PAPSS2 – 3'-phosphoadenosine 5'-phosphosulfate synthase 2 in Felis catus

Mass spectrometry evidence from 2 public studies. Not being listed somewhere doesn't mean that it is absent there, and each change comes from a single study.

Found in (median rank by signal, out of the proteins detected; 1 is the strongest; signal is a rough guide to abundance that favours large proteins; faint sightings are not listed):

renal cortex  #230 of 2600 (1 study)
renal medulla  #260 of 2400 (1 study)
blood serum  #750 of 1600 (1 study)